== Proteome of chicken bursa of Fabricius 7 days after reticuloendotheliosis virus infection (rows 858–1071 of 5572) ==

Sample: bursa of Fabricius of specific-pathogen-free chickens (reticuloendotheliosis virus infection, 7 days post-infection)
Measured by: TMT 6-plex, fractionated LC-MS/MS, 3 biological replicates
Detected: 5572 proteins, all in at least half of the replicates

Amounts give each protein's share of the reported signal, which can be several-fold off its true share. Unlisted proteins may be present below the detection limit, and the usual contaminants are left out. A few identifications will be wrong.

Rank	Symbol	Description	Abundance (%)
858	PRPF4	Pre-mRNA processing factor 4	0.033
859	WTAP	WT1 associated protein	0.033
860	POLA1	DNA polymerase	0.033
861	ERP44	Endoplasmic reticulum protein 44	0.033
862	CLTCL1	Clathrin heavy chain	0.033
863	A0A1D5PSB4	Ubiquitin protein ligase E3 component n-recognin 4(predicted)	0.033
864	FKBP51	Peptidylprolyl isomerase	0.032
865	PSMB5	Proteasome subunit beta type-5	0.032
866	VAPB	MSP domain-containing protein	0.032
867	NCOA7	Nuclear receptor coactivator 7	0.032
868	RPL10A	Ribosomal protein	0.032
869	FAM129B	Niban apoptosis regulator 2	0.032
870	CIAPIN1	Anamorsin	0.032
871	NXF1	Nuclear RNA export factor 1(predicted)	0.032
872	NUP107	Nuclear pore complex protein	0.032
873	UGDH	UDP-glucose 6-dehydrogenase	0.032
874	DLST	Lipoyl-binding domain-containing protein	0.032
875	UPF2	UPF2 regulator of nonsense mediated mRNA decay	0.032
876	RSL1D1	Ribosomal L1 domain containing 1(predicted)	0.032
877	APAF1	Apoptotic protease-activating factor 1	0.032
878	PLIN4	Perilipin	0.032
879	NUP93	Nuclear pore complex protein Nup93	0.032
880	A0A1L1RMI5	Death inducer-obliterator 1	0.032
881	DNAJA1	DnaJ heat shock protein family (Hsp40) member A1(predicted)	0.032
882	RAD23A	UV excision repair protein RAD23	0.032
883	LIG1	DNA ligase 1	0.032
884	MYL6	Myosin light polypeptide 6	0.032
885	CUL4B	Cullin 4B	0.032
886	PFKP	ATP-dependent 6-phosphofructokinase	0.032
887	SEC23IP	SEC23 interacting protein	0.032
888	RPL36A	Ribosomal protein L36a like	0.032
889	SWAP70	Switch-associated protein 70	0.032
890	TMX3	Thioredoxin domain-containing protein	0.032
891	AIFM1	Apoptosis inducing factor mitochondria associated 1(predicted)	0.032
892	DOCK10	Dedicator of cytokinesis 10	0.032
893	ALDH3A2	Aldehyde dehydrogenase	0.032
894	DNAJC10	DnaJ heat shock protein family (Hsp40) member C10	0.032
895	PXN	Paxillin	0.032
896	WDR44	WD_REPEATS_REGION domain-containing protein	0.032
897	METAP1	Methionine aminopeptidase 1	0.032
898	RPL8	Ribosomal_L2_C domain-containing protein	0.032
899	DRG1	OBG-type G domain-containing protein	0.032
900	RPL7	Large ribosomal subunit protein uL30	0.032
901	CELF2	CUGBP Elav-like family member 2	0.032
902	PRCP	Prolylcarboxypeptidase	0.031
903	CNP	2,3-cyclic-nucleotide 3-phosphodiesterase	0.031
904	SH3GL1	Endophilin-A2	0.031
905	MSLNL	Mesothelin-like protein(predicted)	0.031
906	RAB2A	Ras-related protein Rab-2A	0.031
907	RTF1	RTF1 homolog, Paf1/RNA polymerase II complex component	0.031
908	EPB41	Erythroid protein 4.1	0.031
909	SAMM50	POTRA domain-containing protein	0.031
910	CPNE3	Copine 3	0.031
911	NCF1C	Neutrophil cytosolic factor 1(predicted)	0.031
912	ADSS2	Adenylosuccinate synthetase isozyme 2	0.031
913	SRP72	Signal recognition particle subunit SRP72	0.031
914	PIK3AP1	Phosphoinositide 3-kinase adapter protein 1	0.031
915	FBP1	FBPase domain-containing protein	0.031
916	MARCKS	Myristoylated alanine-rich C-kinase substrate	0.031
917	F1NCI0	DUF4704 domain-containing protein	0.031
918	PUM1	Pumilio homolog 1	0.031
919	EEF1B	Elongation factor 1-beta	0.031
920	RPS12	Small ribosomal subunit protein eS12	0.031
921	PARK7	Protein/nucleic acid deglycase DJ-1	0.031
922	AHCYL1	AdoHcyase_NAD domain-containing protein	0.031
923	RBBP6	RB binding protein 6, ubiquitin ligase	0.031
924	GLYR1	Cytokine-like nuclear factor N-PAC	0.031
925	NARS	AA_TRNA_LIGASE_II domain-containing protein	0.031
926	LOC100858647	Putative LOC102086700(predicted)	0.031
927	USP4	Ubiquitin carboxyl-terminal hydrolase	0.031
928	ERP29	Endoplasmic reticulum resident protein 29	0.031
929	LOC424740	Putative LOC102093731(predicted)	0.031
930	IDE	Insulin degrading enzyme	0.031
931	POLDIP3	RRM domain-containing protein	0.031
932	ACSF2	Acyl-CoA synthetase family member 2	0.03
933	HMGA1	High mobility group A1b	0.03
934	A0A3Q2U252	Pyr_redox_2 domain-containing protein	0.03
935	HBE1	Beta-H globin	0.03
936	PM5	Nodal modulator 1(predicted)	0.03
937	ATP6V1B	V-type proton ATPase subunit B	0.03
938	RAN	GTP-binding nuclear protein Ran	0.03
939	AFDN	Afadin, adherens junction formation factor	0.03
940	CDC73	Parafibromin	0.03
941	TXNL1	PITH domain-containing protein	0.03
942	COTL1	ADF actin binding protein	0.03
943	CG-1B	Beta-galactoside-binding lectin	0.03
944	ABCF2	Atp-binding cassette sub-family f member 2(predicted)	0.03
945	TIMD4	Ig-like domain-containing protein(predicted)	0.03
946	FGG	Fibrinogen C-terminal domain-containing protein	0.03
947	PPP4R3A	Protein phosphatase 4 regulatory subunit 3A	0.03
948	HSPB1	Heat shock protein beta-1	0.03
949	KIAA1429	Vir like m6A methyltransferase associated	0.03
950	KIF4	Chromosome-associated kinesin KIF4	0.03
951	CTNNB1	Catenin beta 1(predicted)	0.03
952	PGM1	Phosphoglucomutase 1(predicted)	0.03
953	SUGT1	SGT1 homolog, MIS12 kinetochore complex assembly cochaperone(predicted)	0.03
954	LYZ	Lysozyme C	0.03
955	CRELD2	Cysteine rich with EGF like domains 2(predicted)	0.03
956	SMARCD2	SWI/SNF related, matrix associated, actin dependent regulator of chromatin, subfamily d, member 2	0.03
957	SF3A2	Splicing factor 3a subunit 2	0.03
958	SRPK1	SRSF protein kinase 1	0.03
959	CDCA7L	zf-4CXXC_R1 domain-containing protein	0.03
960	MIF	Macrophage migration inhibitory factor	0.03
961	HBAA	Hemoglobin subunit alpha-A	0.03
962	SNRNP200	Helicase_PWI domain-containing protein	0.03
963	RNH1	Ribonuclease/angiogenin inhibitor 1(predicted)	0.03
964	AKR1A1	Aldo-keto reductase family 1 member A1	0.03
965	SGPL1	Sphingosine-1-phosphate lyase 1(predicted)	0.03
966	GOLM1	Golgi membrane protein 1	0.03
967	NHLRC2	NHL repeat-containing protein 2	0.03
968	CHORDC1	Cysteine and histidine-rich domain-containing protein 1	0.03
969	COX4I1	Cytochrome c oxidase subunit 4I1(predicted)	0.03
970	PPP2CA	Serine/threonine-protein phosphatase	0.03
971	CEP170	Centrosomal protein 170	0.03
972	CRABP1	Cellular retinoic acid-binding protein 1	0.03
973	RDX	Radixin	0.029
974	SLC12A4	Solute carrier family 12 member 4	0.029
975	AHSA1	Activator of HSP90 ATPase activity 1	0.029
976	PLCD1	Phosphoinositide phospholipase C	0.029
977	EWSR1	EWS RNA binding protein 1(predicted)	0.029
978	SLC25A13	Solute carrier family 25 member 13(predicted)	0.029
979	PLVAP	Plasmalemma vesicle-associated protein(predicted)	0.029
980	RBBP5	WD_REPEATS_REGION domain-containing protein	0.029
981	RPL37A	Large ribosomal subunit protein eL43	0.029
982	PSMA5	Proteasome subunit alpha type	0.029
983	A0A3Q2TWG2	Helicase C-terminal domain-containing protein	0.029
984	DKC1	H/ACA ribonucleoprotein complex subunit DKC1	0.029
985	PSMA3	Proteasome subunit alpha type	0.029
986	HMCES	Abasic site processing protein HMCES	0.029
987	DNAJA4	DnaJ heat shock protein family (Hsp40) member A4	0.029
988	RPS14	Ribosomal protein S14(predicted)	0.029
989	CSE1L	Chromosome segregation 1 like	0.029
990	GNAI2	Guanine nucleotide-binding protein G(i) subunit alpha-2	0.029
991	CORO7	Coronin	0.029
992	PRDX6	Peroxiredoxin-6	0.029
993	USP15	Ubiquitin carboxyl-terminal hydrolase	0.029
994	GNL3	G protein nucleolar 3	0.029
995	CAMK2D	Calcium/calmodulin-dependent protein kinase type II delta chain	0.029
996	DTX3L	Deltex E3 ubiquitin ligase 3L	0.029
997	LARP7	La ribonucleoprotein domain family member 7	0.029
998	FMR1	Fragile X mental retardation 1	0.029
999	NOC2L	NOC2 like nucleolar associated transcriptional repressor(predicted)	0.029
1000	RBM23	RNA binding motif protein 39	0.029
1001	PTRF	Leucine zipper protein	0.029
1002	MGEA5	O-GlcNAcase(predicted)	0.029
1003	WARS	Tryptophanyl-tRNA synthetase	0.029
1004	VTN	SMB domain-containing protein	0.029
1005	SEH1L	SEH1 like nucleoporin	0.029
1006	KIAA1217		0.029
1007	PKP1	Plakophilin 1	0.029
1008	TLE3	TLE family member 3, transcriptional corepressor	0.028
1009	PMM2	Phosphomannomutase	0.028
1010	RPSA	Small ribosomal subunit protein uS2	0.028
1011	NDUFA4	NDUFA4 mitochondrial complex associated(predicted)	0.028
1012	HSDL2	Hydroxysteroid dehydrogenase like 2	0.028
1013	RAD23B	RAD23 homolog B, nucleotide excision repair protein	0.028
1014	RANBP3	RAN binding protein 3	0.028
1015	LOC107049991	EH domain containing 2	0.028
1016	USP24	Ubiquitin specific peptidase 24	0.028
1017	PPIB	Peptidyl-prolyl cis-trans isomerase B	0.028
1018	SPAG9	Sperm associated antigen 9	0.028
1019	ALDH4A1	Multifunctional fusion protein	0.028
1020	YWHAZ	14-3-3 protein zeta	0.028
1021	CHM	Rab proteins geranylgeranyltransferase component A	0.028
1022	KLC2	Kinesin light chain	0.028
1023	NAP1L1	Nucleosome assembly protein 1 like 1	0.028
1024	SVIL	Supervillin	0.028
1025	KDM3B	Lysine demethylase 3B	0.028
1026	PRPF6	Pre-mRNA processing factor 6	0.028
1027	CA2	Carbonic anhydrase 2	0.028
1028	TAOK3	Serine/threonine-protein kinase TAO3	0.028
1029	AASS	Aminoadipate-semialdehyde synthase	0.028
1030	COL1A2	Collagen alpha-2(I) chain	0.028
1031	WDR70	WD_REPEATS_REGION domain-containing protein	0.028
1032	MFAP1	Microfibrillar-associated protein 1	0.028
1033	RASAL3	Protein Wiz isoform X4(predicted)	0.028
1034	CMPK	UMP-CMP kinase	0.028
1035	LAMA3	Laminin subunit alpha 3	0.028
1036	PDIA5	Protein disulfide isomerase family A member 5	0.028
1037	PRPF4B	Pre-mRNA processing factor 4B	0.028
1038	A0A3Q2U5G8	Transcriptional coactivator p100 (Fragment)(predicted)	0.028
1039	CRIP2	Cysteine rich protein 2	0.028
1040	AGPS	Alkylglycerone-phosphate synthase	0.028
1041	LOC112529929	IF rod domain-containing protein	0.028
1042	TRIM25	Tripartite motif containing 25	0.028
1043	CSTF2	RRM domain-containing protein	0.028
1044	PHB2	Prohibitin-2	0.028
1045	SORBS1	Sorbin and SH3 domain containing 1	0.028
1046	E1BSR5	PWI domain-containing protein	0.028
1047	TIMM44	Mitochondrial import inner membrane translocase subunit TIM44	0.028
1048	FAM103A1	Rnmt-activating mini protein(predicted)	0.028
1049	ARFGAP2	Arf-GAP domain-containing protein	0.028
1050	CHAF1A	Chromatin assembly factor 1 subunit A	0.028
1051	NUDT16L1	Tudor-interacting repair regulator protein	0.027
1052	LYAR	Ly1 antibody reactive	0.027
1053	ARHGAP15	Rho GTPase-activating protein 15	0.027
1054	PBEF1	Nicotinamide phosphoribosyltransferase	0.027
1055	ALDH18A1	Delta-1-pyrroline-5-carboxylate synthase	0.027
1056	EIF4H	RRM domain-containing protein	0.027
1057	NOLC1	Nucleolar and coiled-body phosphoprotein 1	0.027
1058	PTPN11	Tyrosine-protein phosphatase non-receptor type 11	0.027
1059	IDH3A	Isocitrate dehydrogenase	0.027
1060	SNRPB	Small nuclear ribonucleoprotein-associated protein B'	0.027
1061	METAP2	Methionine aminopeptidase 2	0.027
1062	SNW1	SNW domain containing 1	0.027
1063	PTGES3	Prostaglandin E synthase 3	0.027
1064	HDGFRP2	PWWP domain-containing protein	0.027
1065	GIGYF2	GYF domain-containing protein	0.027
1066	KIF2A	Kinesin-like protein KIF2A	0.027
1067	NAXD	ATP-dependent (S)-NAD(P)H-hydrate dehydratase	0.027
1068	NCK1	Cytoplasmic protein	0.027
1069	SERPINB1	Serpin family B member 1	0.027
1070	CPT2	Carn_acyltransf domain-containing protein	0.027
1071	POR	NADPH--cytochrome P450 reductase	0.027